**Proteins in the filtered phage lambda harvest from mitomycin C-induced Escherichia coli K-12, 5 h without AHA (rows 1–250 of 1500)**

Escherichia coli K-12 carrying an integrated lambda prophage was grown in minimal medium and treated with mitomycin C. This DNA-damaging agent triggers the SOS response, which switches the prophage into lytic replication and ends in lysis of the host cells. After 5 h the culture was centrifuged and the supernatant passed through a filter cascade to collect the released phages. This sample is the control without the methionine analogue 4-azido-L-homoalanine (AHA), which in parallel cultures was used to tag newly made proteins for click chemistry.

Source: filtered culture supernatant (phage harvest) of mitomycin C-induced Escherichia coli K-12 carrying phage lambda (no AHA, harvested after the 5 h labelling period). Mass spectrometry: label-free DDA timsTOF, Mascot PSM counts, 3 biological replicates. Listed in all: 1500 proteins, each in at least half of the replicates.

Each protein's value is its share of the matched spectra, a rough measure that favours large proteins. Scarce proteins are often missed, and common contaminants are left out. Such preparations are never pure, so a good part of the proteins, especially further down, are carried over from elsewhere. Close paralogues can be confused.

* tufA – Elongation factor Tu 1 [P0CE47]; 2.4%, usual location: cytoplasm and cell inner membrane
* E – Major capsid protein [P03713]; 2.4%, usual location: virion and host cytoplasm
* E – Major capsid protein [A0A0K2FJ09] from Lambdavirus lambda; 2.3%
* groEL – Chaperonin GroEL [P0A6F5]; 0.98%, usual location: cytoplasm
* eno – Enolase [P0A6P9]; 0.84%, usual location: cytoplasm and cytoskeleton
* fusA – Elongation factor G [P0A6M8]; 0.8%, usual location: cytoplasm
* rpsA – Small ribosomal subunit protein bS1 [P0AG67]; 0.79%, usual location: cytoplasm
* pgk – Phosphoglycerate kinase [P0A799]; 0.76%, usual location: cytoplasm
* metE – 5-methyltetrahydropteroyltriglutamate--homocysteine methyltransferase [B1XAJ3]; 0.72%
* gpmA – 2,3-bisphosphoglycerate-dependent phosphoglycerate mutase [B1X786]; 0.71%
* icd – Isocitrate dehydrogenase [NADP] [P08200]; 0.71%
* rpoB – DNA-directed RNA polymerase subunit beta [P0A8V2]; 0.7%
* pflB – Formate acetyltransferase 1 [P09373]; 0.69%, usual location: cytoplasm
* rpoC – DNA-directed RNA polymerase subunit beta' [P0A8T7]; 0.65%
* adhE – Bifunctional aldehyde-alcohol dehydrogenase AdhE [P0A9Q7]; 0.62%
* ilvC – Ketol-acid reductoisomerase (NADP(+)) [B1X9Z0]; 0.59%
* rplL – Large ribosomal subunit protein bL12 [P0A7K2]; 0.58%
* aceE – Pyruvate dehydrogenase E1 component [P0AFG8]; 0.56%
* aceA – Isocitrate lyase [P0A9G6]; 0.56%
* oppA – Periplasmic oligopeptide-binding protein OppA [P23843]; 0.55%, usual location: periplasm
* gapA – Glyceraldehyde-3-phosphate dehydrogenase A [P0A9B2]; 0.54%, usual location: cytoplasm
* cysK – Cysteine synthase A [P0ABK5]; 0.49%
* C6ZCY7 – Tail assembly protein from Lambdavirus lambda; 0.46%
* gltB – Glutamate synthase [NADPH] large chain [P09831]; 0.44%
* tpiA – Triosephosphate isomerase [P0A858]; 0.44%, usual location: cytoplasm
* livJ – Leu/Ile/Val-binding protein [P0AD96]; 0.44%, usual location: periplasm
* dnaK – Chaperone protein DnaK [P0A6Y8]; 0.43%, usual location: cytoplasm and cell inner membrane
* tig – Trigger factor [P0A850]; 0.43%, usual location: cytoplasm
* gltA – Citrate synthase [P0ABH7]; 0.43%
* tsf – Elongation factor Ts [P0A6P1]; 0.42%, usual location: cytoplasm
* purL – Phosphoribosylformylglycinamidine synthase [P15254]; 0.42%, usual location: cytoplasm
* glyA – Serine hydroxymethyltransferase [P0A825]; 0.41%, usual location: cytoplasm
* ompF – Outer membrane porin F [P02931]; 0.4%, usual location: cell outer membrane
* glnA – Glutamine synthetase [P0A9C5]; 0.4%, usual location: cytoplasm
* gnd – 6-phosphogluconate dehydrogenase, decarboxylating [P00350]; 0.38%
* guaB – Inosine-5'-monophosphate dehydrogenase [P0ADG7]; 0.37%
* rpoA – DNA-directed RNA polymerase subunit alpha [P0A7Z4]; 0.37%
* D – Capsid decoration protein [P03712]; 0.36%, usual location: virion and host cytoplasm
* acnB – Aconitate hydratase B [P36683]; 0.36%
* ahpC – Alkyl hydroperoxide reductase C [P0AE08]; 0.36%, usual location: cytoplasm
* pyrB – Aspartate carbamoyltransferase catalytic subunit [P0A786]; 0.36%
* ppc – Phosphoenolpyruvate carboxylase [B1XBC1]; 0.36%
* aceB – Malate synthase A [P08997]; 0.35%, usual location: cytoplasm
* carB – Carbamoyl phosphate synthase large chain [P00968]; 0.34%
* znuA – High-affinity zinc uptake system protein ZnuA [P39172]; 0.34%, usual location: periplasm
* aspC – Aspartate aminotransferase [P00509]; 0.34%, usual location: cytoplasm
* ompA – Outer membrane protein A [P0A910]; 0.34%, usual location: cell outer membrane
* A0A0K2FIF9 – Head decoration protein from Lambdavirus lambda; 0.33%
* serA – D-3-phosphoglycerate dehydrogenase [P0A9T0]; 0.33%
* lpdA – Dihydrolipoyl dehydrogenase [P0A9P0]; 0.33%, usual location: cytoplasm and cell inner membrane
* purA – Adenylosuccinate synthetase [P0A7D4]; 0.32%, usual location: cytoplasm
* cirA – Colicin I receptor [P17315]; 0.32%, usual location: cell outer membrane
* fepA – Ferrienterobactin receptor [P05825]; 0.32%, usual location: cell outer membrane
* ptsI – Phosphoenolpyruvate-protein phosphotransferase [P08839]; 0.32%, usual location: cytoplasm
* sucA – 2-oxoglutarate dehydrogenase E1 component [P0AFG3]; 0.32%
* thrC – Threonine synthase [P00934]; 0.32%
* pykF – Pyruvate kinase I [P0AD61]; 0.31%
* clpB – Chaperone protein ClpB [P63284]; 0.3%, usual location: cytoplasm
* A0A0K2FIZ6 – Tail fiber protein from Lambdavirus lambda; 0.3%
* fbaA – Fructose-bisphosphate aldolase class 2 [P0AB71]; 0.3%
* tktA – Transketolase 1 [P27302]; 0.3%
* stf – Tail fiber protein [P03764]; 0.3%, usual location: virion
* C6ZCY3 – Capsid and scaffold protein from Lambdavirus lambda; 0.3%
* atpD – ATP synthase subunit beta [P0ABB4]; 0.29%, usual location: cell inner membrane
* J – Tip attachment protein J [P03749]; 0.29%, usual location: virion and host cytoplasm
* mdh – Malate dehydrogenase [B1XHK9]; 0.29%
* gyrA – DNA gyrase subunit A [P0AES4]; 0.28%, usual location: cytoplasm
* gdhA – NADP-specific glutamate dehydrogenase [P00370]; 0.28%
* leuS – Leucine--tRNA ligase [C4ZWC9]; 0.28%, usual location: cytoplasm
* infB – Translation initiation factor IF-2 [P0A705]; 0.28%, usual location: cytoplasm
* tpx – Thiol peroxidase [P0A862]; 0.27%, usual location: periplasm and cytoplasm
* bipA – Large ribosomal subunit assembly factor BipA [P0DTT0]; 0.27%, usual location: cytoplasm
* glnS – Glutamine--tRNA ligase [B1X6L3]; 0.27%, usual location: cytoplasm
* valS – Valine--tRNA ligase [P07118]; 0.27%, usual location: cytoplasm
* serC – Phosphoserine aminotransferase [B1X847]; 0.27%, usual location: cytoplasm
* trxB – Thioredoxin reductase [P0A9P4]; 0.26%, usual location: cytoplasm
* A0A0K2FI38 – Host specificity protein J from Lambdavirus lambda; 0.26%
* pnp – Polyribonucleotide nucleotidyltransferase [B1XGX6]; 0.25%, usual location: cytoplasm
* pheT – Phenylalanine--tRNA ligase beta subunit [P07395]; 0.25%, usual location: cytoplasm
* recA – Protein RecA [P0A7G6]; 0.24%, usual location: cytoplasm
* glmS – Glutamine--fructose-6-phosphate aminotransferase [isomerizing] [P17169]; 0.24%, usual location: cytoplasm
* yncE – Uncharacterized protein YncE [P76116]; 0.24%
* nrdA – Ribonucleoside-diphosphate reductase 1 subunit alpha [P00452]; 0.24%
* Fi – DNA-packaging protein FI [A0A873AJ56] from Lambdavirus lambda; 0.24%
* galE – UDP-glucose 4-epimerase [P09147]; 0.23%
* nusA – Transcription termination/antitermination protein NusA [P0AFF6]; 0.23%, usual location: cytoplasm
* T – Tail assembly protein GT [P03735]; 0.23%, usual location: host cytoplasm
* aspS – Aspartate--tRNA ligase [B1XHD4]; 0.23%, usual location: cytoplasm
* ileS – Isoleucine--tRNA ligase [B1XBF1]; 0.22%, usual location: cytoplasm
* asd – Aspartate-semialdehyde dehydrogenase [P0A9Q9]; 0.22%
* thrA – Bifunctional aspartokinase/homoserine dehydrogenase 1 [P00561]; 0.22%
* pgm – Phosphoglucomutase [P36938]; 0.22%, usual location: cytoplasm
* alaS – Alanine--tRNA ligase [B1XCM5]; 0.22%, usual location: cytoplasm
* metK – S-adenosylmethionine synthase [P0A817]; 0.22%, usual location: cytoplasm
* serS – Serine--tRNA ligase [P0A8L1]; 0.21%, usual location: cytoplasm
* sucD – Succinate--CoA ligase [ADP-forming] subunit alpha [P0AGE9]; 0.21%
* uvrB – UvrABC system protein B [P0A8F8]; 0.21%, usual location: cytoplasm
* tolB – Tol-Pal system protein TolB [P0A855]; 0.21%, usual location: periplasm
* livK – Leucine-specific-binding protein [P04816]; 0.21%, usual location: periplasm
* asnS – Asparagine--tRNA ligase [P0A8M0]; 0.21%, usual location: cytoplasm
* talB – Transaldolase B [P0A870]; 0.2%, usual location: cytoplasm
* guaA – GMP synthase [glutamine-hydrolyzing] [B1XAY2]; 0.2%
* sucC – Succinate--CoA ligase [ADP-forming] subunit beta [P0A836]; 0.2%
* glyS – Glycine--tRNA ligase beta subunit [B1X8H5]; 0.2%, usual location: cytoplasm
* B – Portal protein B [C6ZCX9] from Lambdavirus lambda; 0.2%
* proS – Proline--tRNA ligase [B1XD64]; 0.2%, usual location: cytoplasm
* G – Tail assembly protein G [P03734]; 0.2%, usual location: host cytoplasm
* thrS – Threonine--tRNA ligase [P0A8M3]; 0.2%, usual location: cytoplasm
* aroG – Phospho-2-dehydro-3-deoxyheptonate aldolase, Phe-sensitive [P0AB91]; 0.2%
* prlC – Oligopeptidase A [P27298]; 0.2%
* gltD – Glutamate synthase [NADPH] small chain [P09832]; 0.2%
* pgi – Glucose-6-phosphate isomerase [P0A6T1]; 0.2%, usual location: cytoplasm
* rplI – Large ribosomal subunit protein bL9 [P0A7R1]; 0.2%
* pyrC – Dihydroorotase [B1X9H5]; 0.19%
* pfkA – ATP-dependent 6-phosphofructokinase isozyme 1 [P0A796]; 0.19%, usual location: cytoplasm
* H – Tape measure protein [C6ZCZ0] from Lambdavirus lambda; 0.19%
* dapD – 2,3,4,5-tetrahydropyridine-2,6-dicarboxylate N-succinyltransferase [P0A9D8]; 0.19%, usual location: cytoplasm
* groES – Co-chaperonin GroES [P0A6F9]; 0.19%, usual location: cytoplasm
* atpA – ATP synthase subunit alpha [P0ABB0]; 0.19%, usual location: cell inner membrane
* htpG – Chaperone protein HtpG [P0A6Z3]; 0.19%, usual location: cytoplasm and cell inner membrane
* ftsZ – Cell division protein FtsZ [P0A9A6]; 0.19%, usual location: cytoplasm
* ompC – Outer membrane porin C [P06996]; 0.19%, usual location: cell outer membrane
* pta – Phosphate acetyltransferase [P0A9M8]; 0.19%, usual location: cytoplasm
* A0A0K2FI65 – Serine/threonine protein phosphatase from Lambdavirus lambda; 0.19%
* lysS – Lysine--tRNA ligase [P0A8N3]; 0.18%, usual location: cytoplasm
* rho – Transcription termination factor Rho [P0AG30]; 0.18%
* aceF – Dihydrolipoyllysine-residue acetyltransferase component of pyruvate dehydrogenase complex [P06959]; 0.18%
* fabB – 3-oxoacyl-[acyl-carrier-protein] synthase 1 [P0A953]; 0.18%, usual location: cytoplasm
* leuA – 2-isopropylmalate synthase [C4ZPZ7]; 0.18%, usual location: cytoplasm
* entF – Enterobactin synthase component F [P11454]; 0.17%, usual location: cytoplasm
* argG – Argininosuccinate synthase [P0A6E4]; 0.17%, usual location: cytoplasm
* polA – DNA polymerase I [P00582]; 0.17%
* pyrI – Aspartate carbamoyltransferase regulatory chain [P0A7F3]; 0.17%
* kdsA – 2-dehydro-3-deoxyphosphooctonate aldolase [P0A715]; 0.17%, usual location: cytoplasm
* gyrB – DNA gyrase subunit B [P0AES6]; 0.17%, usual location: cytoplasm
* sdhA – Succinate dehydrogenase flavoprotein subunit [P0AC41]; 0.17%, usual location: cell inner membrane
* purB – Adenylosuccinate lyase [P0AB89]; 0.17%
* zinT – Metal-binding protein ZinT [P76344]; 0.17%, usual location: cytoplasm and periplasm
* metG – Methionine--tRNA ligase [B1X7K4]; 0.17%, usual location: cytoplasm
* ppsA – Phosphoenolpyruvate synthase [P23538]; 0.17%
* C6ZCX1 – Endolysin from Lambdavirus lambda; 0.17%
* ackA – Acetate kinase [P0A6A3]; 0.17%, usual location: cytoplasm
* iscS – Cysteine desulfurase IscS [P0A6B7]; 0.17%, usual location: cytoplasm
* prs – Ribose-phosphate pyrophosphokinase [P0A717]; 0.17%, usual location: cytoplasm
* galU – UTP--glucose-1-phosphate uridylyltransferase [P0AEP3]; 0.17%
* carA – Carbamoyl phosphate synthase small chain [P0A6F1]; 0.16%
* argH – Argininosuccinate lyase [B1XBC5]; 0.16%, usual location: cytoplasm
* hns – DNA-binding protein H-NS [P0ACF8]; 0.16%, usual location: cytoplasm and nucleoid
* pepD – Cytosol non-specific dipeptidase [P15288]; 0.16%
* fliC – Flagellin [P04949]; 0.16%, usual location: secreted and bacterial flagellum
* artJ – ABC transporter arginine-binding protein 1 [P30860]; 0.16%, usual location: periplasm
* C6ZCZ2 – Minor tail protein from Lambdavirus lambda; 0.16%
* ahpF – Alkyl hydroperoxide reductase subunit F [P35340]; 0.16%
* upp – Uracil phosphoribosyltransferase [P0A8F0]; 0.16%
* pepN – Aminopeptidase N [P04825]; 0.16%, usual location: cell inner membrane
* pgl – 6-phosphogluconolactonase [B1X797]; 0.16%
* trpA – Tryptophan synthase alpha chain [P0A877]; 0.16%
* rne – Ribonuclease E [P21513]; 0.15%, usual location: cytoplasm and cell inner membrane
* secA – Protein translocase subunit SecA [B1XC75]; 0.15%, usual location: cell inner membrane and cytoplasm
* gpmI – 2,3-bisphosphoglycerate-independent phosphoglycerate mutase [P37689]; 0.15%
* osmY – Osmotically-inducible protein Y [P0AFH8]; 0.15%, usual location: periplasm
* gltX – Glutamate--tRNA ligase [B1X9R9]; 0.15%, usual location: cytoplasm
* katG – Catalase-peroxidase [B1XBA8]; 0.15%
* gadA – Glutamate decarboxylase alpha [P69908]; 0.15%
* pckA – Phosphoenolpyruvate carboxykinase (ATP) [B1X750]; 0.15%, usual location: cytoplasm
* uspA – Universal stress protein A [P0AED0]; 0.15%, usual location: cytoplasm
* pykA – Pyruvate kinase II [P21599]; 0.15%
* C6ZCV4 – Recombination protein beta from Lambdavirus lambda; 0.15%
* nrdB – Ribonucleoside-diphosphate reductase 1 subunit beta [P69924]; 0.15%
* hisJ – Histidine-binding periplasmic protein [P0AEU0]; 0.15%, usual location: periplasm
* fabD – Malonyl CoA-acyl carrier protein transacylase [P0AAI9]; 0.14%
* sucB – Dihydrolipoyllysine-residue succinyltransferase component of 2-oxoglutarate dehydrogenase complex [P0AFG6]; 0.14%
* ybiS – Probable L,D-transpeptidase YbiS [P0AAX8]; 0.14%, usual location: periplasm
* aroA – 3-phosphoshikimate 1-carboxyvinyltransferase [P0A6D3]; 0.14%, usual location: cytoplasm
* maeB – NADP-dependent malic enzyme [P76558]; 0.14%
* hemL – Glutamate-1-semialdehyde 2,1-aminomutase [B1XD24]; 0.14%, usual location: cytoplasm
* trpS – Tryptophan--tRNA ligase [P00954]; 0.14%, usual location: cytoplasm
* cysN – Sulfate adenylyltransferase subunit 1 [B1XCS7]; 0.14%
* asnB – Asparagine synthetase B [glutamine-hydrolyzing] [P22106]; 0.14%
* cysI – Sulfite reductase [NADPH] hemoprotein beta-component [C4ZZR7]; 0.14%
* galM – Aldose 1-epimerase [P0A9C3]; 0.14%, usual location: cytoplasm
* deaD – ATP-dependent RNA helicase DeaD [P0A9P6]; 0.14%, usual location: cytoplasm
* galK – Galactokinase [P0A6T3]; 0.14%, usual location: cytoplasm
* entB – Enterobactin synthase component B [P0ADI4]; 0.13%, usual location: cytoplasm
* maeA – NAD-dependent malic enzyme [B1XE70]; 0.13%
* panB – 3-methyl-2-oxobutanoate hydroxymethyltransferase [B1XCA9]; 0.13%, usual location: cytoplasm
* luxS – S-ribosylhomocysteine lyase [B1XCM0]; 0.13%
* trpB – Tryptophan synthase beta chain [P0A879]; 0.13%
* fiu – Catecholate siderophore receptor Fiu [P75780]; 0.13%, usual location: cell outer membrane
* ettA – Energy-dependent translational throttle protein EttA [P0A9W3]; 0.13%, usual location: cytoplasm
* flu – Antigen 43 [P39180]; 0.13%, usual location: periplasm and secreted
* fabI – Enoyl-[acyl-carrier-protein] reductase [NADH] FabI [P0AEK4]; 0.13%
* purF – Amidophosphoribosyltransferase [P0AG16]; 0.13%
* ppa – Inorganic pyrophosphatase [P0A7A9]; 0.12%, usual location: cytoplasm
* dcp – Dipeptidyl carboxypeptidase [P24171]; 0.12%, usual location: cytoplasm
* map – Methionine aminopeptidase [P0AE18]; 0.12%
* speA – Biosynthetic arginine decarboxylase [P21170]; 0.12%, usual location: periplasm
* aldA – Lactaldehyde dehydrogenase [P25553]; 0.12%
* clpX – ATP-dependent Clp protease ATP-binding subunit ClpX [P0A6H1]; 0.12%
* rfbB – dTDP-glucose 4,6-dehydratase 1 [P37759]; 0.12%
* purD – Phosphoribosylamine--glycine ligase [P15640]; 0.12%
* trxA – Thioredoxin 1 [P0AA25]; 0.12%
* purH – Bifunctional purine biosynthesis protein PurH [B1XC09]; 0.12%
* katE – Catalase HPII [P21179]; 0.12%, usual location: cytoplasm
* metQ – D-methionine-binding lipoprotein MetQ [P28635]; 0.12%, usual location: cell membrane
* trpE – Anthranilate synthase component 1 [P00895]; 0.12%
* rbsB – Ribose import binding protein RbsB [P02925]; 0.12%, usual location: periplasm
* A0A0K2FIQ1 – Tail fiber assembly protein from Lambdavirus lambda; 0.12%
* efeO – Iron uptake system component EfeO [P0AB24]; 0.12%, usual location: periplasm
* argS – Arginine--tRNA ligase [B1XHE4]; 0.12%, usual location: cytoplasm
* tyrS – Tyrosine--tRNA ligase [P0AGJ9]; 0.12%, usual location: cytoplasm
* solA – N-methyl-L-tryptophan oxidase [B1X9H2]; 0.12%
* rplU – Large ribosomal subunit protein bL21 [P0AG48]; 0.12%
* argD – Acetylornithine/succinyldiaminopimelate aminotransferase [P18335]; 0.12%, usual location: cytoplasm
* A0A0K2FIE4 – Outer membrane protein Lom; 0.12%
* pyrG – CTP synthase [P0A7E5]; 0.12%, usual location: cytoplasm
* ybeZ – PhoH-like protein [P0A9K3]; 0.11%, usual location: cytoplasm
* A0A0K2FIZ2 – ATPase AAA-type core domain-containing protein from Lambdavirus lambda; 0.11%
* degP – Periplasmic serine endoprotease DegP [P0C0V0]; 0.11%, usual location: cell inner membrane
* ilvE – Branched-chain-amino-acid aminotransferase [P0AB80]; 0.11%
* bamA – Outer membrane protein assembly factor BamA [P0A940]; 0.11%, usual location: cell outer membrane
* rplA – Large ribosomal subunit protein uL1 [P0A7L0]; 0.11%
* tolC – Outer membrane protein TolC [P02930]; 0.11%, usual location: cell outer membrane
* tktB – Transketolase 2 [P33570]; 0.11%
* hldD – ADP-L-glycero-D-manno-heptose-6-epimerase [B1X953]; 0.11%
* codA – Cytosine deaminase [P25524]; 0.11%
* grcA – Autonomous glycyl radical cofactor [B1XBQ6]; 0.11%
* purT – Formate-dependent phosphoribosylglycinamide formyltransferase [B1XHB7]; 0.11%
* aroF – Phospho-2-dehydro-3-deoxyheptonate aldolase, Tyr-sensitive [P00888]; 0.11%
* zwf – Glucose-6-phosphate 1-dehydrogenase [P0AC53]; 0.11%
* ppiB – Peptidyl-prolyl cis-trans isomerase B [P23869]; 0.11%, usual location: cytoplasm
* mdoG – Glucans biosynthesis protein G [B1X9G2]; 0.11%, usual location: periplasm
* adk – Adenylate kinase [B1XFR1]; 0.11%, usual location: cytoplasm
* eda – KHG/KDPG aldolase [P0A955]; 0.11%, usual location: cytoplasm
* miaB – tRNA-2-methylthio-N(6)-dimethylallyladenosine synthase [P0AEI1]; 0.11%, usual location: cytoplasm
* rpsB – Small ribosomal subunit protein uS2 [P0A7V0]; 0.11%
* mukB – Chromosome partition protein MukB [B1X8M8]; 0.11%, usual location: cytoplasm and nucleoid
* argI – Ornithine carbamoyltransferase subunit I [P04391]; 0.11%, usual location: cytoplasm
* fbaB – Fructose-bisphosphate aldolase class 1 [P0A991]; 0.1%, usual location: cytoplasm
* ompT – Protease 7 [P09169]; 0.1%, usual location: cell outer membrane
* fabF – 3-oxoacyl-[acyl-carrier-protein] synthase 2 [P0AAI5]; 0.1%
* clpP – ATP-dependent Clp protease proteolytic subunit [P0A6G7]; 0.1%, usual location: cytoplasm
* purC – Phosphoribosylaminoimidazole-succinocarboxamide synthase [P0A7D7]; 0.1%
* folE – GTP cyclohydrolase 1 [P0A6T5]; 0.1%
* rpsF – Small ribosomal subunit protein bS6 [P02358]; 0.1%
* deoD – Purine nucleoside phosphorylase DeoD-type [P0ABP8]; 0.1%
* lon – Lon protease [P0A9M0]; 0.1%, usual location: cytoplasm
* rplB – Large ribosomal subunit protein uL2 [B1X6G8]; 0.1%
* fkpA – FKBP-type peptidyl-prolyl cis-trans isomerase FkpA [P45523]; 0.1%, usual location: periplasm
* gor – Glutathione reductase [P06715]; 0.1%, usual location: cytoplasm

The harvest is a crude lysate, not purified virions, so host proteins released by lysis make up most identifications. These include elongation factors, GroEL, glycolytic enzymes, RNA polymerase subunits, periplasmic binding proteins such as OppA and LivJ, and porins. Among phage proteins, the lambda major capsid protein is tied with EF-Tu at the top, and the capsid decoration protein, head decoration protein and tail assembly proteins are also detected. The values are each protein's percentage share of the spectra in this sample, not absolute amounts.